Peptidyl-prolyl cis-trans isomerase FKBP7 (FKBP7), Homo sapiens (entries 1 to 227 of 454)

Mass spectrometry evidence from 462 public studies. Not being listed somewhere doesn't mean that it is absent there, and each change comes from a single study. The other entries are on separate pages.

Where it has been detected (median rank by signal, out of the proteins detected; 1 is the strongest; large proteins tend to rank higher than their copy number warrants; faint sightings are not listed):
SGBS preadipocytes; rank 340 of 2600 (1 study)
MRC-5 cells (Homo sapiens with Simian adenovirus Y25 with Severe acute respiratory syndrome coronavirus 2); rank 520 of 5900 (1 study)
choroid plexus organoids; rank 580 of 6300 (1 study)
aortic smooth muscle cells; rank 700 of 5300 (1 study)
BJ fibroblasts; rank 550 of 2500 (1 study)
pericytes (Homo sapiens with Severe acute respiratory syndrome coronavirus 2); rank 890 of 6500 (1 study)
QH cells; rank 670 of 3500 (1 study)
articular chondrocytes; rank 970 of 7200 (1 study)
pleura; rank 850 of 5500 (1 study)
pericytes (Homo sapiens with Human immunodeficiency virus 1 with Severe acute respiratory syndrome coronavirus 2); rank 930 of 6500 (1 study)
endometrial stromal cells; rank 420 of 1300 (1 study)
HFFF-TERT fibroblasts; rank 980 of 6900 (2 studies, 900 to 1100)
cytotrophoblast progenitor cells; rank 650 of 2900 (1 study)
lentoid bodies; rank 1200 of 8700 (1 study)
HFFF-TERT fibroblasts (Homo sapiens with Vaccinia virus); rank 1100 of 6900 (2 studies, 1000 to 1100)
SaOS-2 cells; rank 990 of 5400 (2 studies, 610 to 1400)
BT40 cells; rank 920 of 4600 (1 study)
astrocytes (Homo sapiens with Human immunodeficiency virus 1 with Severe acute respiratory syndrome coronavirus 2); rank 1000 of 5600 (1 study)
chorionic villus; rank 360 of 680 (1 study)
HFFF-TERT fibroblasts (Homo sapiens with human cytomegalovirus); rank 1100 of 5800 (1 study)
fibroblasts (Homo sapiens with Human betaherpesvirus 5); rank 1200 of 6900 (1 study)
MRC-5 cells; rank 980 of 4700 (2 studies, 470 to 1500)
midbrain organoids; rank 1100 of 6300 (1 study)
astrocytes (Homo sapiens with Severe acute respiratory syndrome coronavirus 2); rank 1100 of 5600 (1 study)
cartilage chondrocytes; rank 820 of 3100 (1 study)
HFFF-TERT fibroblasts (Homo sapiens with Human betaherpesvirus 5); rank 1200 of 7000 (2 studies, 800 to 1700)
kidney tubular epithelial cells; rank 1400 of 9200 (1 study)
pericytes; rank 1200 of 6500 (1 study)
Hs68 cells; rank 510 of 1200 (1 study)
cultured adipocytes; rank 1200 of 6000 (1 study)
astrocytes; rank 1100 of 5600 (1 study)
mesenchymal stem cells; rank 1100 of 4800 (4 studies, 790 to 2100)
fibroblasts (Homo sapiens with Murine respirovirus); rank 1400 of 7300 (1 study)
myoblasts; rank 940 of 3400 (1 study)
HFFF2 cells; rank 1400 of 6700 (1 study)
iPSC-derived endothelial cells; rank 1400 of 6700 (1 study)
cancer-associated fibroblasts; rank 1400 of 6700 (2 studies, 960 to 1800)
iPSC-derived podocytes; rank 1000 of 3400 (1 study)
bone marrow plasma cells; rank 1100 of 3900 (1 study)
bone marrow mesenchymal stromal cells; rank 1200 of 4800 (2 studies, 1100 to 1300)
SK-N-SH cells (Homo sapiens with Severe acute respiratory syndrome coronavirus 2); rank 1200 of 4600 (1 study)
ovary; rank 1000 of 3600 (2 studies, 570 to 1500)
Tig120 fibroblasts; rank 1000 of 3500 (1 study)
bone marrow mesenchymal stem cells; rank 1100 of 4000 (3 studies, 700 to 2800)
myoblasts (Homo sapiens with Zika virus); rank 1000 of 3300 (1 study)
dental pulp stem cells; rank 1200 of 4400 (1 study)
skin tumor; rank 1500 of 6500 (1 study)
melanoma cells; rank 1600 of 7400 (1 study)
pancreatic tumor; rank 1700 of 8200 (2 studies, 1500 to 2000)
dermal fibroblasts; rank 1400 of 5700 (9 studies, middle half 640 to 1700)
metastatic pancreatic ductal adenocarcinoma tumor; rank 1600 of 7000 (1 study)
Hs 578T cells; rank 1500 of 5800 (1 study)
teratoma; rank 1200 of 3400 (1 study)
Flp-In 293 cells; rank 1700 of 7700 (1 study)
NB1 cells; rank 1900 of 8300 (2 studies, 770 to 2900)
EA.hy926 cells; rank 1800 of 7900 (2 studies, 1600 to 2000)
synovial fibroblasts; rank 1300 of 4100 (2 studies, 1100 to 1500)
coronary artery smooth muscle cells; rank 1200 of 3600 (2 studies, 1200 to 1300)
valve interstitial cells; rank 1800 of 7600 (1 study)
Mast97 cells; rank 1900 of 8700 (1 study)
WM239A cells; rank 1800 of 7200 (1 study)
RH36 cells; rank 1400 of 4300 (1 study)
adipocytes; rank 1100 of 3000 (1 study)
NCH82 cells; rank 1100 of 2600 (1 study)
pancreatic stellate cells; rank 680 of 1000 (1 study)
iPSC-derived retinal pigment epithelium; rank 1900 of 7600 (1 study)
iPSC-derived astrocytes; rank 1800 of 6900 (3 studies, 1200 to 2100)
NLF cells; rank 1300 of 3600 (1 study)
SH-SY5Y cells; rank 1900 of 7500 (13 studies, middle half 1700 to 3500)
myotubes; rank 1100 of 2500 (3 studies, 1100 to 3100)
HSMM-C3 cells; rank 1400 of 4100 (1 study)
skin; rank 1300 of 3400 (3 studies, 1200 to 2200)
skin fibroblasts; rank 1500 of 4400 (7 studies, 870 to 2300)
DAOY cells; rank 1900 of 7000 (1 study)
cardiac fibroblasts; rank 1300 of 3200 (2 studies)
fibroblasts; rank 1900 of 6800 (5 studies, 1300 to 4000)
HFF-1 cells (Homo sapiens with Monkeypox virus); rank 1300 of 3000 (1 study)
iPSC-derived cardioids; rank 1600 of 4600 (1 study)
iPSC-derived midbrain dopaminergic neurons; rank 1900 of 6800 (2 studies, 1300 to 2500)
IMR-90 cells; rank 2000 of 7500 (1 study)
glioblastoma cells; rank 2000 of 7200 (3 studies, 1500 to 4000)
placenta barrier model; rank 2000 of 7000 (1 study)
fibroblasts (Homo sapiens with human cytomegalovirus); rank 2000 of 6600 (1 study)
HCA2 fibroblasts; rank 1100 of 2000 (1 study)
brown adipocytes; rank 1400 of 3100 (1 study)
451Lu cells; rank 1500 of 4000 (1 study)
HFF-1 cells; rank 1700 of 4700 (4 studies, 1400 to 2100)
RCC4 cells; rank 2000 of 6300 (1 study)
MAST109 cells; rank 2300 of 8700 (1 study)
tumor; rank 2000 of 6200 (1 study)
coronary artery endothelial cells; rank 1700 of 4700 (3 studies, 970 to 1900)
HFFF2 cells (Homo sapiens with Human betaherpesvirus 5); rank 2100 of 6800 (1 study)
mammary xenograft tumor (Homo sapiens with Mus musculus); rank 2300 of 8100 (1 study)
MD55A3 cells; rank 2200 of 7700 (1 study)
foreskin fibroblasts; rank 1400 of 3000 (3 studies, 820 to 1500)
temporal artery; rank 1700 of 4200 (1 study)
SK-N-SH cells; rank 1500 of 3300 (1 study)
SUM159PT cells; rank 2100 of 6400 (3 studies, 1800 to 3500)
NBL-S cells; rank 1600 of 3900 (1 study)
KGN cells; rank 1700 of 4100 (3 studies, 1200 to 2000)
bone marrow mesenchymal progenitor cells; rank 1600 of 3500 (1 study)
HFF-1 cells (Homo sapiens with Human betaherpesvirus 5); rank 1900 of 5100 (1 study)
mesangial cells; rank 2200 of 6800 (1 study)
hepatic stellate cells; rank 2200 of 6400 (1 study)
myospheres; rank 1400 of 2500 (1 study)
BE(2)-C cells; rank 2400 of 7400 (1 study)
RD cells; rank 2500 of 7700 (2 studies, 2100 to 2900)
TIG-3 cells; rank 2300 of 6700 (1 study)
SK-N-SH cells (Homo sapiens with West Nile virus); rank 1600 of 3200 (1 study)
neuroblastoma cells; rank 1800 of 3800 (1 study)
MEL202 R625G-DEG cells; rank 2600 of 7900 (1 study)
fibroblastic foci; rank 1500 of 2700 (1 study)
SK-N-SH cells (Homo sapiens with Japanese encephalitis virus); rank 1700 of 3200 (1 study)
aortic valve; rank 1800 of 3800 (1 study)
breast; rank 2500 of 7300 (1 study)
mitral valve; rank 1600 of 3000 (1 study)
olfactory neuroepithelial cells; rank 1600 of 2900 (1 study)
BJ-5ta cells; rank 2400 of 6400 (1 study)
meningioma; rank 1400 of 2100 (1 study)
meibomian gland carcinoma cells; rank 1800 of 3800 (1 study)
SK-MEL-28 cells; rank 3100 of 11000 (1 study)
dermal microvascular endothelial cells; rank 2400 of 6500 (1 study)
1BR3-hTERT cells; rank 2600 of 7400 (1 study)
stem cell-derived cardiomyocyte aggregates; rank 1900 of 4000 (1 study)
embryonic stem cells; rank 2900 of 9300 (2 studies, 1500 to 4400)
iPSC-derived dopaminergic neurons; rank 2800 of 8800 (1 study)
GSC456 glioblastoma stem cells; rank 2500 of 7000 (1 study)
KCNR cells; rank 2800 of 8700 (1 study)
occipital artery; rank 2000 of 4200 (1 study)
Huh7 cells (Homo sapiens with SARS coronavirus); rank 2500 of 6500 (1 study)
cholangiocytes; rank 2600 of 7500 (1 study)
proximal tubular epithelial cells; rank 2400 of 6400 (1 study)
synovial membrane; rank 2600 of 7000 (1 study)
cardiac endothelial cells; rank 2900 of 8400 (1 study)
SNU-387 cells; rank 2500 of 6300 (2 studies, 2300 to 2700)
pancreatic neuroendocrine neoplasm; rank 2600 of 7000 (1 study)
endothelial colony forming cells; rank 2900 of 8300 (1 study)
kidney organoids; rank 1900 of 3800 (2 studies, 1600 to 2300)
lung endothelial cells; rank 2900 of 8500 (1 study)
3D bone model; rank 1800 of 3300 (1 study)
HUVEC; rank 2600 of 6500 (5 studies, 1300 to 4300)
brain endothelial cells; rank 3000 of 8500 (1 study)
OCI cells; rank 1700 of 2900 (1 study)
U-87 MG cells; rank 2900 of 7900 (2 studies, 2000 to 3800)
OMM2.5 cells; rank 1900 of 3400 (1 study)
osteoblasts; rank 2800 of 7100 (1 study)
SF188 cells; rank 1700 of 2800 (1 study)
bone marrow stromal cells; rank 1800 of 2800 (2 studies, 730 to 2800)
hTERT-BJ-5ta fibroblasts; rank 1600 of 2300 (1 study)
iPSC-derived midbrain progenitor cells; rank 2700 of 6700 (1 study)
cancer cell lines; rank 2900 of 7300 (1 study)
blood outgrowth endothelial cells; rank 3100 of 8300 (1 study)
diffuse intrinsic pontine glioma cells; rank 2000 of 3300 (1 study)
iPSC-derived astrocytes (Homo sapiens with JC polyomavirus); rank 3000 of 7600 (1 study)
pancreatic duct-like organoids; rank 2500 of 5200 (2 studies, 2100 to 2800)
cerebral organoids; rank 2800 of 6500 (6 studies, 880 to 3700)
skeletal muscle myotubes; rank 2000 of 3400 (2 studies, 1900 to 2100)
DKFZ-BT40 cells; rank 2600 of 5600 (1 study)
A-498 cells; rank 3000 of 7400 (1 study)
SK-N-BE(2) cells (Homo sapiens with Human alphaherpesvirus 3); rank 2600 of 5600 (1 study)
thoracic aorta; rank 2900 of 6800 (1 study)
SK-N-BE(2) cells; rank 2900 of 6600 (2 studies, 2500 to 3200)
K562 cells; rank 3100 of 7700 (4 studies, 1000 to 5400)
aortic endothelial cells; rank 2800 of 6100 (2 studies, 2400 to 3200)
induced neurons; rank 3200 of 7800 (2 studies, 910 to 5400)
liver endothelial cells; rank 3300 of 8400 (1 study)
muscle-tendon tissue; rank 2000 of 3000 (1 study)
umbilical vein endothelial cells; rank 2800 of 5900 (3 studies, 2300 to 2900)
soleus muscle; rank 2800 of 5800 (1 study)
head and neck squamous cell carcinoma tumor; rank 3500 of 9200 (1 study)
THP-1 macrophages (Homo sapiens with Vaccinia virus); rank 3100 of 7200 (1 study)
osteosarcoma cells; rank 3100 of 7100 (1 study)
internal thoracic artery endothelial cells; rank 2000 of 3000 (1 study)
tumor pericytes; rank 2800 of 5600 (1 study)
femoral artery; rank 2300 of 3600 (1 study)
germinal vesicle oocytes; rank 2900 of 6000 (1 study)
HEK293T cells; rank 2900 of 5700 (22 studies, middle half 2200 to 3800)
HEK293 Flp-In cells; rank 3500 of 8400 (1 study)
lung; rank 3600 of 8800 (3 studies, 2500 to 6000)
gingival fibroblasts (Homo sapiens with Human alphaherpesvirus 1); rank 2800 of 5200 (1 study)
iPSC-derived myoblasts; rank 2900 of 5700 (1 study)
kidney endothelial cells; rank 3600 of 8500 (1 study)
carotid atherosclerotic plaque; rank 2600 of 4400 (1 study)
differentiated neural progenitor cells; rank 3000 of 5900 (1 study)
MEG-01 cells; rank 3400 of 7300 (2 studies, 2900 to 3900)
bone marrow stromal stem cells; rank 2400 of 3700 (1 study)
iPSC-derived neuronal cells; rank 3500 of 7600 (1 study)
pancreatic cancer cells; rank 3100 of 6300 (1 study)
liver spheroids; rank 3100 of 5900 (1 study)
anterior lens capsule; rank 3000 of 5500 (1 study)
hTERT RPE-1 cells; rank 3600 of 7800 (2 studies, 3200 to 3900)
iPSC-derived cardiomyocytes; rank 3200 of 6400 (4 studies, 2600 to 6200)
liver; rank 3200 of 6000 (3 studies, 2800 to 3800)
Flp-In T-REx 293 cells; rank 3700 of 8300 (1 study)
myocardium; rank 3200 of 6000 (1 study)
THP-1 macrophages; rank 3500 of 7100 (1 study)
U2OS cells; rank 3500 of 7000 (10 studies, middle half 3000 to 4300)
SEM cells; rank 3800 of 8100 (1 study)
iPSC-derived neural cells; rank 3800 of 8300 (1 study)
Ewing sarcoma cells; rank 3600 of 7300 (1 study)
neurons; rank 3200 of 5800 (1 study)
LM2 cells; rank 3600 of 7400 (1 study)
renal proximal tubular epithelial cells; rank 3700 of 7500 (1 study)
neural progenitor cells; rank 3500 of 6700 (2 studies, 3200 to 3800)
bile duct; rank 2900 of 4600 (1 study)
colorectal tumor; rank 4300 of 10000 (1 study)
testis; rank 3300 of 5700 (1 study)
MDA-MB-231 cells; rank 3800 of 7700 (7 studies, 2300 to 6100)
mammary epithelial and breast cancer cell lines; rank 2800 of 4300 (1 study)
urinary bladder; rank 2900 of 4600 (1 study)
A549 cells (Homo sapiens with Influenza A virus); rank 4100 of 8800 (2 studies, 3500 to 4700)
DKFZ-BT66 cells; rank 3300 of 5700 (1 study)
medulloblastoma; rank 3800 of 7700 (2 studies, 2400 to 5200)
iPSC-derived macrophages; rank 4200 of 9100 (1 study)
BT-549 cells; rank 3700 of 7200 (2 studies, 3200 to 4300)
renal proximal tubular epithelial cells (Homo sapiens with BK polyomavirus); rank 3800 of 7500 (1 study)
retinal pigment epithelium; rank 3700 of 7100 (1 study)
Huh7 cells; rank 3900 of 7900 (6 studies, 3000 to 4200)
ARPE-19 cells; rank 4000 of 8300 (1 study)
JJN-3 cells; rank 4100 of 8400 (1 study)
embryoid bodies; rank 3800 of 7200 (1 study)
SK-MEL-2 cells; rank 3600 of 6600 (1 study)
lung adenocarcinoma cells; rank 3800 of 7100 (2 studies, 3500 to 4100)
LP-1 cells; rank 4100 of 8100 (1 study)
right atrium; rank 3300 of 5200 (2 studies)
brain microvascular endothelial cells; rank 3700 of 6500 (2 studies, 3500 to 3900)
SK-N-BE(2)-C cells; rank 3100 of 4700 (1 study)